Title: Dodecyl maltoside extracted fraction of mouse Ba/F3 cells expressing FLT3-ITD in the tyrosine kinase domain (rows 1–209 of 5459)

These are mouse Ba/F3 pro-B cells made to express FLT3 with an internal tandem duplication in its tyrosine kinase domain, a form associated with kinase-inhibitor resistance in acute myeloid leukemia. Untreated cells were extracted in sequence with digitonin, salt and Tween-20. The remaining material was then solubilized with the stronger detergent n-dodecyl maltoside to produce this fourth fraction, which is enriched in organelle membranes.

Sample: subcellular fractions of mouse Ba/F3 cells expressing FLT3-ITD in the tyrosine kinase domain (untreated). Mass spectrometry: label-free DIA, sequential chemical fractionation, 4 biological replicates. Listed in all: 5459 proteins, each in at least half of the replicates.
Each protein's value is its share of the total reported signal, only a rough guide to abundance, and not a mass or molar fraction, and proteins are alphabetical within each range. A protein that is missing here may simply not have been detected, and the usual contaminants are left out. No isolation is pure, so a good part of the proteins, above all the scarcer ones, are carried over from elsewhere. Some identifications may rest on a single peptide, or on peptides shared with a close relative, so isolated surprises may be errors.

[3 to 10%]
{"Symbol": "Hspe1", "Protein": "10 kDa heat shock protein, mitochondrial", "Known location": "mitochondrion"}

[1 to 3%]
{"Gene name": "Atp5f1b", "Protein name": "ATP synthase F(1) complex catalytic subunit beta, mitochondrial", "Known location": "mitochondrion"}
{"Gene name": "Canx", "Protein name": "Calnexin", "Known location": "endoplasmic reticulum and mitochondrion"}
{"Gene name": "Hspa9", "Protein name": "Stress-70 protein, mitochondrial", "Known location": "mitochondrion and nucleus"}
{"Gene name": "Hspd1", "Protein name": "60 kDa heat shock protein, mitochondrial", "Known location": "mitochondrion"}
{"Gene name": "Mdh2", "Protein name": "Malate dehydrogenase, mitochondrial", "Known location": "mitochondrion"}
{"Gene name": "Slc25a3", "Protein name": "Solute carrier family 25 member 3", "Known location": "mitochondrion"}
{"Gene name": "Slc25a5", "Protein name": "ADP/ATP translocase 2", "Known location": "mitochondrion and membrane"}

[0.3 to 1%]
{"Symbol": "Aco2", "Protein name": "Aconitate hydratase, mitochondrial", "Known location": "mitochondrion"}
{"Symbol": "Aldh2", "Protein name": "Aldehyde dehydrogenase, mitochondrial", "Known location": "mitochondrion"}
{"Symbol": "C1qbp", "Protein name": "Complement component 1 Q subcomponent-binding protein, mitochondrial", "Known location": "mitochondrion and nucleus"}
{"Symbol": "Calr", "Protein name": "Calreticulin", "Known location": "endoplasmic reticulum and cytoplasm"}
{"Symbol": "Cox4i1", "Protein name": "Cytochrome c oxidase subunit 4 isoform 1, mitochondrial", "Known location": "mitochondrion"}
{"Symbol": "Cox5a", "Protein name": "Cytochrome c oxidase subunit 5A, mitochondrial", "Known location": "mitochondrion"}
{"Symbol": "Cox6c", "Protein name": "Cytochrome c oxidase subunit 6C", "Known location": "mitochondrion"}
{"Symbol": "Cyb5b", "Protein name": "Cytochrome b5 type B", "Known location": "mitochondrion"}
{"Symbol": "Etfa", "Protein name": "Electron transfer flavoprotein subunit alpha, mitochondrial", "Known location": "mitochondrion"}
{"Symbol": "Etfb", "Protein name": "Electron transfer flavoprotein subunit beta", "Known location": "mitochondrion"}
{"Symbol": "Glrx5", "Protein name": "Glutaredoxin-related protein 5, mitochondrial", "Known location": "mitochondrion"}
{"Symbol": "Got2", "Protein name": "Aspartate aminotransferase, mitochondrial", "Known location": "mitochondrion and cell membrane"}
{"Symbol": "Hnrnpa1", "Protein name": "Heterogeneous nuclear ribonucleoprotein A1", "Known location": "nucleus and cytoplasm"}
{"Symbol": "Hnrnpa2b1", "Protein name": "Heterogeneous nuclear ribonucleoproteins A2/B1", "Known location": "nucleus and nucleoplasm"}
{"Symbol": "Hspa5", "Protein name": "Endoplasmic reticulum chaperone BiP", "Known location": "endoplasmic reticulum and melanosome"}
{"Symbol": "Hspa8", "Protein name": "Heat shock cognate 71 kDa protein", "Known location": "cytoplasm and melanosome"}
{"Symbol": "Idh3a", "Protein name": "Isocitrate dehydrogenase [NAD] subunit alpha, mitochondrial", "Known location": "mitochondrion"}
{"Symbol": "Ly6e", "Protein name": "Lymphocyte antigen 6E", "Known location": "cell membrane"}
{"Symbol": "Mtco2", "Protein name": "Cytochrome c oxidase subunit 2", "Known location": "mitochondrion"}
{"Symbol": "Mthfd1l", "Protein name": "Monofunctional C1-tetrahydrofolate synthase, mitochondrial", "Known location": "mitochondrion"}
{"Symbol": "Oat", "Protein name": "Ornithine aminotransferase, mitochondrial", "Known location": "mitochondrion"}
{"Symbol": "Pdha1", "Protein name": "Pyruvate dehydrogenase E1 component subunit alpha, somatic form, mitochondrial", "Known location": "mitochondrion"}
{"Symbol": "Pdia3", "Protein name": "Protein disulfide-isomerase A3", "Known location": "endoplasmic reticulum and melanosome"}
{"Symbol": "Phb", "Protein name": "", "Known location": ""}
{"Symbol": "Phb2", "Protein name": "Prohibitin-2", "Known location": "mitochondrion and cytoplasm"}
{"Symbol": "Prdx3", "Protein name": "Thioredoxin-dependent peroxide reductase, mitochondrial", "Known location": "mitochondrion and cytoplasm"}
{"Symbol": "Prdx5", "Protein name": "Peroxiredoxin-5, mitochondrial", "Known location": "mitochondrion and cytoplasm"}
{"Symbol": "Rab7a", "Protein name": "Ras-related protein Rab-7a", "Known location": "cytoplasmic vesicle and phagosome membrane"}
{"Symbol": "Rplp2", "Protein name": "Large ribosomal subunit protein P2", "Known location": ""}
{"Symbol": "Rpn1", "Protein name": "Dolichyl-diphosphooligosaccharide--protein glycosyltransferase subunit 1", "Known location": "endoplasmic reticulum"}
{"Symbol": "Rtn3", "Protein name": "Reticulon-3", "Known location": "endoplasmic reticulum and Golgi"}
{"Symbol": "Rtn4", "Protein name": "Reticulon-4", "Known location": "endoplasmic reticulum and cell membrane"}
{"Symbol": "Sdha", "Protein name": "Succinate dehydrogenase [ubiquinone] flavoprotein subunit, mitochondrial", "Known location": "mitochondrion"}
{"Symbol": "Sdhb", "Protein name": "Succinate dehydrogenase [ubiquinone] iron-sulfur subunit, mitochondrial", "Known location": "mitochondrion"}
{"Symbol": "Sfxn1", "Protein name": "Sideroflexin-1", "Known location": "mitochondrion"}
{"Symbol": "Shmt2", "Protein name": "Serine hydroxymethyltransferase, mitochondrial", "Known location": "mitochondrion and cytoplasm"}
{"Symbol": "Slc2a3", "Protein name": "Solute carrier family 2, facilitated glucose transporter member 3", "Known location": "cell membrane and perikaryon"}
{"Symbol": "Trap1", "Protein name": "Heat shock protein 75 kDa, mitochondrial", "Known location": "mitochondrion"}
{"Symbol": "Uqcrc1", "Protein name": "Cytochrome b-c1 complex subunit 1, mitochondrial", "Known location": "mitochondrion"}
{"Symbol": "Uqcrc2", "Protein name": "Cytochrome b-c1 complex subunit 2, mitochondrial", "Known location": "mitochondrion"}
{"Symbol": "Vdac1", "Protein name": "Non-selective voltage-gated ion channel VDAC1", "Known location": "mitochondrion and cell membrane"}
{"Symbol": "Vdac2", "Protein name": "Non-selective voltage-gated ion channel VDAC2", "Known location": "mitochondrion and membrane"}
{"Symbol": "Vdac3", "Protein name": "Non-selective voltage-gated ion channel VDAC3", "Known location": "mitochondrion and membrane"}

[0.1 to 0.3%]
{"Gene": "Acadl", "Protein name": "Long-chain specific acyl-CoA dehydrogenase, mitochondrial", "Known location": "mitochondrion"}
{"Gene": "Acads", "Protein name": "Short-chain specific acyl-CoA dehydrogenase, mitochondrial", "Known location": "mitochondrion"}
{"Gene": "Acat1", "Protein name": "Acetyl-CoA acetyltransferase, mitochondrial", "Known location": "mitochondrion"}
{"Gene": "Aifm1", "Protein name": "Apoptosis-inducing factor 1, mitochondrial", "Known location": "mitochondrion and cytoplasm"}
{"Gene": "Ak2", "Protein name": "Adenylate kinase 2, mitochondrial", "Known location": "mitochondrion"}
{"Gene": "Ak3", "Protein name": "GTP:AMP phosphotransferase AK3, mitochondrial", "Known location": "mitochondrion"}
{"Gene": "Ak4", "Protein name": "Adenylate kinase 4, mitochondrial", "Known location": "mitochondrion"}
{"Gene": "Aldh18a1", "Protein name": "Delta-1-pyrroline-5-carboxylate synthase", "Known location": "mitochondrion"}
{"Gene": "Asph", "Protein name": "Aspartyl/asparaginyl beta-hydroxylase", "Known location": "endoplasmic reticulum and sarcoplasmic reticulum membrane"}
{"Gene": "Atl3", "Protein name": "Atlastin-3", "Known location": "endoplasmic reticulum"}
{"Gene": "Atp1a1", "Protein name": "Sodium/potassium-transporting ATPase subunit alpha-1", "Known location": "cell membrane and basolateral cell membrane"}
{"Gene": "Atp1b3", "Protein name": "Sodium/potassium-transporting ATPase subunit beta-3", "Known location": "apical cell membrane and basolateral cell membrane"}
{"Gene": "Atp2a2", "Protein name": "Sarcoplasmic/endoplasmic reticulum calcium ATPase 2", "Known location": "endoplasmic reticulum and sarcoplasmic reticulum membrane"}
{"Gene": "Atp2a3", "Protein name": "Sarcoplasmic/endoplasmic reticulum calcium ATPase 3", "Known location": "endoplasmic reticulum and sarcoplasmic reticulum membrane"}
{"Gene": "Atp5f1d", "Protein name": "ATP synthase F(1) complex subunit delta, mitochondrial", "Known location": "mitochondrion"}
{"Gene": "Atp5me", "Protein name": "ATP synthase F(0) complex subunit e, mitochondrial", "Known location": "mitochondrion"}
{"Gene": "Atp5mg", "Protein name": "ATP synthase F(0) complex subunit g, mitochondrial", "Known location": "mitochondrion"}
{"Gene": "Bsg", "Protein name": "Basigin", "Known location": "cell membrane and photoreceptor inner segment"}
{"Gene": "Cd44", "Protein name": "CD44 antigen", "Known location": "cell membrane and cell projection"}
{"Gene": "Cd47", "Protein name": "Leukocyte surface antigen CD47", "Known location": "cell membrane"}
{"Gene": "Clpp", "Protein name": "ATP-dependent Clp protease proteolytic subunit, mitochondrial", "Known location": "mitochondrion"}
{"Gene": "Cpt2", "Protein name": "Carnitine O-palmitoyltransferase 2, mitochondrial", "Known location": "mitochondrion"}
{"Gene": "Cs", "Protein name": "Citrate synthase, mitochondrial", "Known location": "mitochondrion"}
{"Gene": "Cyb5a", "Protein name": "Cytochrome b5", "Known location": "endoplasmic reticulum and microsome membrane"}
{"Gene": "Cyb5r3", "Protein name": "NADH-cytochrome b5 reductase 3", "Known location": "endoplasmic reticulum and mitochondrion"}
{"Gene": "Cyc1", "Protein name": "Cytochrome c1, heme protein, mitochondrial", "Known location": "mitochondrion"}
{"Gene": "Ddost", "Protein name": "Dolichyl-diphosphooligosaccharide--protein glycosyltransferase 48 kDa subunit", "Known location": "endoplasmic reticulum"}
{"Gene": "Dlat", "Protein name": "Dihydrolipoyllysine-residue acetyltransferase component of pyruvate dehydrogenase complex, mitochondrial", "Known location": "mitochondrion"}
{"Gene": "Dld", "Protein name": "Dihydrolipoyl dehydrogenase, mitochondrial", "Known location": "mitochondrion and nucleus"}
{"Gene": "Dlst", "Protein name": "Dihydrolipoyllysine-residue succinyltransferase component of 2-oxoglutarate dehydrogenase complex, mitochondrial", "Known location": "mitochondrion and nucleus"}
{"Gene": "Eci1", "Protein name": "Enoyl-CoA delta isomerase 1, mitochondrial", "Known location": "mitochondrion"}
{"Gene": "Esyt1", "Protein name": "Extended synaptotagmin-1", "Known location": "endoplasmic reticulum and cell membrane"}
{"Gene": "Fam162a", "Protein name": "Protein FAM162A", "Known location": "mitochondrion"}
{"Gene": "Fam3c", "Protein name": "Protein FAM3C", "Known location": "secreted and cytoplasmic vesicle"}
{"Gene": "Fh", "Protein name": "Fumarate hydratase, mitochondrial", "Known location": "mitochondrion and cytoplasm"}
{"Gene": "Fkbp8", "Protein name": "Peptidyl-prolyl cis-trans isomerase FKBP8", "Known location": "mitochondrion"}
{"Gene": "Gfm1", "Protein name": "Elongation factor G, mitochondrial", "Known location": "mitochondrion"}
{"Gene": "Gls", "Protein name": "Glutaminase kidney isoform, mitochondrial", "Known location": "mitochondrion and cytoplasm"}
{"Gene": "Glud1", "Protein name": "Glutamate dehydrogenase 1, mitochondrial", "Known location": "mitochondrion and endoplasmic reticulum"}
{"Gene": "Gnai2", "Protein name": "Guanine nucleotide-binding protein G(i) subunit alpha-2", "Known location": "cytoplasm and cytoskeleton"}
{"Gene": "Gnb2", "Protein name": "Guanine nucleotide-binding protein G(I)/G(S)/G(T) subunit beta-2", "Known location": "cytoplasm and perinuclear region"}
{"Gene": "Grpel1", "Protein name": "GrpE protein homolog 1, mitochondrial", "Known location": "mitochondrion"}
{"Gene": "Hadha", "Protein name": "Trifunctional enzyme subunit alpha, mitochondrial", "Known location": "mitochondrion"}
{"Gene": "Hadhb", "Protein name": "Trifunctional enzyme subunit beta, mitochondrial", "Known location": "mitochondrion and endoplasmic reticulum"}
{"Gene": "Hibadh", "Protein name": "3-hydroxyisobutyrate dehydrogenase, mitochondrial", "Known location": "mitochondrion"}
{"Gene": "Hnrnpab", "Protein name": "Heterogeneous nuclear ribonucleoprotein A/B", "Known location": "nucleus and cytoplasm"}
{"Gene": "Hnrnpc", "Protein name": "Heterogeneous nuclear ribonucleoproteins C1/C2", "Known location": "nucleus"}
{"Gene": "Hnrnpd", "Protein name": "Heterogeneous nuclear ribonucleoprotein D0", "Known location": "nucleus and cytoplasm"}
{"Gene": "Hnrnpk", "Protein name": "Heterogeneous nuclear ribonucleoprotein K", "Known location": "cytoplasm and nucleus"}
{"Gene": "Hnrnpu", "Protein name": "Heterogeneous nuclear ribonucleoprotein U", "Known location": "nucleus and chromosome"}
{"Gene": "Hsp90ab1", "Protein name": "Heat shock protein HSP 90-beta", "Known location": "cytoplasm and melanosome"}
{"Gene": "Hsp90b1", "Protein name": "Endoplasmin", "Known location": "endoplasmic reticulum and sarcoplasmic reticulum lumen"}
{"Gene": "Iars2", "Protein name": "Isoleucine--tRNA ligase, mitochondrial", "Known location": "mitochondrion"}
{"Gene": "Idh3b", "Protein name": "", "Known location": ""}
{"Gene": "Idh3g", "Protein name": "Isocitrate dehydrogenase [NAD] subunit gamma 1, mitochondrial", "Known location": "mitochondrion"}
{"Gene": "Ifitm1", "Protein name": "Interferon-induced transmembrane protein 1", "Known location": "cell membrane and lysosome"}
{"Gene": "Itga2b", "Protein name": "Integrin alpha-IIb", "Known location": "membrane"}
{"Gene": "Lman1", "Protein name": "Protein ERGIC-53", "Known location": "endoplasmic reticulum and Golgi"}
{"Gene": "Lman2", "Protein name": "Vesicular integral-membrane protein VIP36", "Known location": "Golgi"}
{"Gene": "Lonp1", "Protein name": "Lon protease homolog, mitochondrial", "Known location": "mitochondrion"}
{"Gene": "Lrpprc", "Protein name": "Leucine-rich PPR motif-containing protein, mitochondrial", "Known location": "mitochondrion and nucleus"}
{"Gene": "Lrrc59", "Protein name": "Leucine-rich repeat-containing protein 59", "Known location": "microsome membrane and endoplasmic reticulum"}
{"Gene": "M6pr", "Protein name": "Cation-dependent mannose-6-phosphate receptor", "Known location": "lysosome"}
{"Gene": "Map3k19", "Protein name": "Mitogen-activated protein kinase kinase kinase 19", "Known location": ""}
{"Gene": "Me2", "Protein name": "NAD-dependent malic enzyme, mitochondrial", "Known location": "mitochondrion"}
{"Gene": "Mlec", "Protein name": "Malectin", "Known location": "endoplasmic reticulum"}
{"Gene": "Mrpl12", "Protein name": "Large ribosomal subunit protein bL12m", "Known location": "mitochondrion"}
{"Gene": "Ncl", "Protein name": "Nucleolin", "Known location": "nucleus and nucleolus"}
{"Gene": "Ndufa2", "Protein name": "NADH dehydrogenase [ubiquinone] 1 alpha subcomplex subunit 2", "Known location": "mitochondrion"}
{"Gene": "Ndufa4", "Protein name": "Cytochrome c oxidase subunit NDUFA4", "Known location": "mitochondrion"}
{"Gene": "Ndufs1", "Protein name": "NADH-ubiquinone oxidoreductase 75 kDa subunit, mitochondrial", "Known location": "mitochondrion"}
{"Gene": "Ndufv2", "Protein name": "NADH dehydrogenase [ubiquinone] flavoprotein 2, mitochondrial", "Known location": "mitochondrion"}
{"Gene": "Nnt", "Protein name": "NAD(P) transhydrogenase, mitochondrial", "Known location": "mitochondrion"}
{"Gene": "Npm1", "Protein name": "Nucleophosmin", "Known location": "nucleus and nucleolus"}
{"Gene": "Nsf", "Protein name": "Vesicle-fusing ATPase", "Known location": "cytoplasm"}
{"Gene": "Oxct1", "Protein name": "Succinyl-CoA:3-ketoacid coenzyme A transferase 1, mitochondrial", "Known location": "mitochondrion"}
{"Gene": "P4hb", "Protein name": "Protein disulfide-isomerase", "Known location": "endoplasmic reticulum and melanosome"}
{"Gene": "Pcca", "Protein name": "Propionyl-CoA carboxylase alpha chain, mitochondrial", "Known location": "mitochondrion"}
{"Gene": "Pck2", "Protein name": "Phosphoenolpyruvate carboxykinase [GTP], mitochondrial", "Known location": "mitochondrion"}
{"Gene": "Pdhb", "Protein name": "Pyruvate dehydrogenase E1 component subunit beta, mitochondrial", "Known location": "mitochondrion"}
{"Gene": "Pdia6", "Protein name": "Protein disulfide-isomerase A6", "Known location": "endoplasmic reticulum and cell membrane"}
{"Gene": "Pgrmc1", "Protein name": "Membrane-associated progesterone receptor component 1", "Known location": "microsome membrane and endoplasmic reticulum"}
{"Gene": "Pkm", "Protein name": "Pyruvate kinase PKM", "Known location": "cytoplasm and nucleus"}
{"Gene": "Por", "Protein name": "NADPH--cytochrome P450 reductase", "Known location": "endoplasmic reticulum"}
{"Gene": "Rab15", "Protein name": "Ras-related protein Rab-15", "Known location": "cell membrane"}
{"Gene": "Rab1b", "Protein name": "Ras-related protein Rab-1B", "Known location": "cytoplasm and membrane"}
{"Gene": "Rab2a", "Protein name": "Ras-related protein Rab-2A", "Known location": "endoplasmic reticulum and melanosome"}
{"Gene": "Rab33b", "Protein name": "Ras-related protein Rab-33B", "Known location": "Golgi and preautophagosomal structure membrane"}
{"Gene": "Rab5c", "Protein name": "Ras-related protein Rab-5C", "Known location": "cell membrane and early endosome membrane"}
{"Gene": "Rab6a", "Protein name": "Ras-related protein Rab-6A", "Known location": "Golgi and cytoplasmic vesicle"}
{"Gene": "Rack1", "Protein name": "Small ribosomal subunit protein RACK1", "Known location": "cell membrane and cytoplasm"}
{"Gene": "Reep5", "Protein name": "Receptor expression-enhancing protein 5", "Known location": "endoplasmic reticulum and sarcoplasmic reticulum membrane"}
{"Gene": "Rpl12", "Protein name": "Large ribosomal subunit protein uL11", "Known location": "cytoplasm"}
{"Gene": "Rpl13", "Protein name": "Large ribosomal subunit protein eL13", "Known location": "cytoplasm"}
{"Gene": "Rpl14", "Protein name": "Large ribosomal subunit protein eL14", "Known location": "cytoplasm"}
{"Gene": "Rpl18", "Protein name": "Large ribosomal subunit protein eL18", "Known location": "cytoplasm and cytosol"}
{"Gene": "Rpl23", "Protein name": "Large ribosomal subunit protein uL14", "Known location": "cytoplasm"}
{"Gene": "Rpl26", "Protein name": "Large ribosomal subunit protein uL24", "Known location": "cytoplasm"}
{"Gene": "Rpl27", "Protein name": "Large ribosomal subunit protein eL27", "Known location": "cytoplasm and cytosol"}
{"Gene": "Rpl27a", "Protein name": "Large ribosomal subunit protein uL15", "Known location": "cytoplasm"}
{"Gene": "Rpl31", "Protein name": "Large ribosomal subunit protein eL31", "Known location": "cytoplasm"}
{"Gene": "Rpl4", "Protein name": "Large ribosomal subunit protein uL4", "Known location": "cytoplasm"}
{"Gene": "Rpl6", "Protein name": "Large ribosomal subunit protein eL6", "Known location": "cytoplasm and cytosol"}
{"Gene": "Rpl7", "Protein name": "Large ribosomal subunit protein uL30", "Known location": "cytoplasm"}
{"Gene": "Rpl7a", "Protein name": "Large ribosomal subunit protein eL8", "Known location": "cytoplasm"}
{"Gene": "Rplp0", "Protein name": "Large ribosomal subunit protein uL10", "Known location": "nucleus and cytoplasm"}
{"Gene": "Rpn2", "Protein name": "Dolichyl-diphosphooligosaccharide--protein glycosyltransferase subunit 2", "Known location": "endoplasmic reticulum"}
{"Gene": "Rps13", "Protein name": "Small ribosomal subunit protein uS15", "Known location": "cytoplasm and nucleus"}
{"Gene": "Rps14", "Protein name": "Small ribosomal subunit protein uS11", "Known location": "cytoplasm and nucleus"}
{"Gene": "Rps25", "Protein name": "Small ribosomal subunit protein eS25", "Known location": "cytoplasm"}
{"Gene": "Rps28", "Protein name": "Small ribosomal subunit protein eS28", "Known location": "cytoplasm and cytosol"}
{"Gene": "Rps3", "Protein name": "Small ribosomal subunit protein uS3", "Known location": "cytoplasm and nucleus"}
{"Gene": "Rps3a", "Protein name": "Small ribosomal subunit protein eS1", "Known location": "cytoplasm and nucleus"}
{"Gene": "Rps6", "Protein name": "Small ribosomal subunit protein eS6", "Known location": "cytoplasm and nucleus"}
{"Gene": "Rps8", "Protein name": "Small ribosomal subunit protein eS8", "Known location": "cytoplasm and membrane"}
{"Gene": "Rpsa", "Protein name": "Small ribosomal subunit protein uS2", "Known location": "cell membrane and cytoplasm"}
{"Gene": "Slc25a11", "Protein name": "Mitochondrial 2-oxoglutarate/malate carrier protein", "Known location": "mitochondrion"}
{"Gene": "Slc25a12", "Protein name": "Electrogenic aspartate/glutamate antiporter SLC25A12, mitochondrial", "Known location": "mitochondrion"}
{"Gene": "Slc25a13", "Protein name": "Electrogenic aspartate/glutamate antiporter SLC25A13, mitochondrial", "Known location": "mitochondrion"}
{"Gene": "Slc25a4", "Protein name": "ADP/ATP translocase 1", "Known location": "mitochondrion and membrane"}
{"Gene": "Slc3a2", "Protein name": "Amino acid transporter heavy chain SLC3A2", "Known location": "apical cell membrane and cell membrane"}
{"Gene": "Sod2", "Protein name": "Superoxide dismutase [Mn], mitochondrial", "Known location": "mitochondrion"}
{"Gene": "Ssr1", "Protein name": "Translocon-associated protein subunit alpha", "Known location": "endoplasmic reticulum"}
{"Gene": "Ssr4", "Protein name": "Translocon-associated protein subunit delta", "Known location": "endoplasmic reticulum"}
{"Gene": "Stoml2", "Protein name": "Stomatin-like protein 2, mitochondrial", "Known location": "cell membrane and mitochondrion"}
{"Gene": "Stt3a", "Protein name": "Dolichyl-diphosphooligosaccharide--protein glycosyltransferase subunit STT3A", "Known location": "endoplasmic reticulum"}
{"Gene": "Sucla2", "Protein name": "Succinate--CoA ligase [ADP-forming] subunit beta, mitochondrial", "Known location": "mitochondrion"}
{"Gene": "Suclg1", "Protein name": "Succinate--CoA ligase [ADP/GDP-forming] subunit alpha, mitochondrial", "Known location": "mitochondrion"}
{"Gene": "Suclg2", "Protein name": "Succinate--CoA ligase [GDP-forming] subunit beta, mitochondrial", "Known location": "mitochondrion"}
{"Gene": "Timm44", "Protein name": "Mitochondrial import inner membrane translocase subunit TIM44", "Known location": "mitochondrion"}
{"Gene": "Timm50", "Protein name": "Mitochondrial import inner membrane translocase subunit TIM50", "Known location": "mitochondrion"}
{"Gene": "Tm9sf2", "Protein name": "Transmembrane 9 superfamily member 2", "Known location": "endosome membrane and Golgi"}
{"Gene": "Tmed10", "Protein name": "Transmembrane emp24 domain-containing protein 10", "Known location": "endoplasmic reticulum and Golgi"}
{"Gene": "Tmed5", "Protein name": "Transmembrane emp24 domain-containing protein 5", "Known location": "endoplasmic reticulum and Golgi"}
{"Gene": "Tmed7", "Protein name": "", "Known location": ""}
{"Gene": "Tmed9", "Protein name": "Transmembrane emp24 domain-containing protein 9", "Known location": "endoplasmic reticulum and Golgi"}
{"Gene": "Tmem165", "Protein name": "Putative divalent cation/proton antiporter TMEM165", "Known location": "Golgi"}
{"Gene": "Tmx3", "Protein name": "Protein disulfide-isomerase TMX3", "Known location": "endoplasmic reticulum"}
{"Gene": "Tomm40", "Protein name": "Mitochondrial import receptor subunit TOM40 homolog", "Known location": "mitochondrion"}
{"Gene": "Tufm", "Protein name": "Elongation factor Tu, mitochondrial", "Known location": "mitochondrion"}
{"Gene": "Uqcr10", "Protein name": "Cytochrome b-c1 complex subunit 9", "Known location": "mitochondrion"}
{"Gene": "Uqcrb", "Protein name": "Cytochrome b-c1 complex subunit 7", "Known location": "mitochondrion"}
{"Gene": "Uqcrfs1", "Protein name": "Cytochrome b-c1 complex subunit Rieske, mitochondrial", "Known location": "mitochondrion"}
{"Gene": "Uqcrq", "Protein name": "Cytochrome b-c1 complex subunit 8", "Known location": "mitochondrion"}
{"Gene": "Vapa", "Protein name": "Vesicle-associated membrane protein-associated protein A", "Known location": "endoplasmic reticulum and cell membrane"}
{"Gene": "Vcp", "Protein name": "Transitional endoplasmic reticulum ATPase", "Known location": "cytoplasm and cytosol"}

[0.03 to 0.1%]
{"Gene": "Cdipt", "Name": "CDP-diacylglycerol--inositol 3-phosphatidyltransferase", "Known location": "endoplasmic reticulum and cell membrane"}
{"Gene": "Fv4", "Name": "Retrovirus-related Env polyprotein from Fv-4 locus", "Known location": ""}
{"Gene": "Hnrnpf", "Name": "Heterogeneous nuclear ribonucleoprotein F", "Known location": "nucleus and nucleoplasm"}
{"Gene": "Pmpcb", "Name": "Mitochondrial-processing peptidase subunit beta", "Known location": "mitochondrion"}
{"Gene": "Rpl5", "Name": "Large ribosomal subunit protein uL18", "Known location": "cytoplasm and nucleus"}
{"Gene": "Rps19", "Name": "Small ribosomal subunit protein eS19", "Known location": "cytoplasm and nucleus"}
{"Gene": "Rps9", "Name": "Small ribosomal subunit protein uS4", "Known location": "cytoplasm and nucleus"}
{"Gene": "Sfxn3", "Name": "Sideroflexin-3", "Known location": "mitochondrion"}
{"Gene": "Tm9sf3", "Name": "Transmembrane 9 superfamily member 3", "Known location": "membrane"}
{"Gene": "Tmed2", "Name": "Transmembrane emp24 domain-containing protein 2", "Known location": "cytoplasmic vesicle membrane and cytoplasmic vesicle"}
{"Gene": "Tomm22", "Name": "Mitochondrial import receptor subunit TOM22 homolog", "Known location": "mitochondrion"}
{"Gene": "Vamp5", "Name": "Vesicle-associated membrane protein 5", "Known location": "cell membrane and endomembrane system"}

The list is dominated by mitochondrial inner-membrane, outer-membrane and matrix proteins: ATP synthase beta, ADP/ATP translocase 2, the phosphate carrier, cytochrome c oxidase and complex III subunits, VDACs and prohibitins. ER membrane proteins such as calnexin, reticulons 3 and 4 and ribophorin I are also prominent.